**ivd Isovaleryl-CoA dehydrogenase, mitochondrial in Danio rerio [Q7ZTH9]**

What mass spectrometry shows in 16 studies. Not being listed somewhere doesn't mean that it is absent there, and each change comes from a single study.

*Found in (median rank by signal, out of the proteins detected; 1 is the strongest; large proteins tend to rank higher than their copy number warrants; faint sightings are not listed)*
  ventricle; #150 of 5000 (1 study)
  atrium; #190 of 5300 (1 study)
  liver; #310 of 3000 (2 studies, 190 to 420)
  larval trunk; #600 of 5700 (1 study)
  heart atrium; #230 of 830 (1 study)
  heart ventricle; #180 of 440 (1 study)
  heart; #310 of 1200 (1 study)
  sperm; #690 of 4700 (1 study)
  PAC2 cells; #1000 of 6400 (1 study)
  gastrointestinal tract; #540 of 1700 (1 study)
  larva; #800 of 3700 (2 studies, 740 to 870)
  tectum and habenula; #460 of 720 (1 study)
  eye; #900 of 2700 (1 study)
  embryo; #1100 of 1500 (1 study)

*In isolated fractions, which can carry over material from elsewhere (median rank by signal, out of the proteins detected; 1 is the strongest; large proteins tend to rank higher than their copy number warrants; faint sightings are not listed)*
  skeletal muscle, mitochondria; #200 of 1100 (1 study)

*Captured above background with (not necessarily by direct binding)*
  BONCAT (DBCO-agarose click) pull-downs from whole zebrafish larvae; AHA-labeled (4 mM, 48 h) vs unlabeled control: 6.1-fold (n=3)
  BONCAT (DBCO-agarose click) pull-downs from whole zebrafish larvae; AHA-labeled (12 h, night) vs unlabeled control: 4-fold (n=3)